Title: Gallus gallus Coiled-coil domain-containing protein 167 (CCDC167)

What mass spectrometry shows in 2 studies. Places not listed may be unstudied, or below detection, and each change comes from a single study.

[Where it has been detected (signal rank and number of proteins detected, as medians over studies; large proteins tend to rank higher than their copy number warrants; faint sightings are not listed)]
  chondrogenic micromass culture	rank 3800 of 5900 (1 study)

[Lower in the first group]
  day 15 vs day 1 of chondrogenic culture, in chondrogenic micromass cultures from chicken embryonic limb bud chondroprogenitor cells: 2× (n=3)

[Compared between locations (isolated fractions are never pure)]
  migrasomes (collagen) vs cell body, in Gallus gallus embryo cells: 1.9× higher (n=3)